== SNCA – Alpha-synuclein, Felis catus [A0ABI7Y1E3] ==

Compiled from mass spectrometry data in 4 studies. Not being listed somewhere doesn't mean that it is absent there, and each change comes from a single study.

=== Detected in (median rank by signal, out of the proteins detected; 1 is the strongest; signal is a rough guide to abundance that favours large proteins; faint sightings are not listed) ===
* brain  #130 of 1300 (1 study)
* blood serum  #180 of 1600 (1 study)
* connective tissue  #400 of 1800 (1 study)
* renal medulla  #980 of 2400 (1 study)
* renal cortex  #1100 of 2600 (1 study)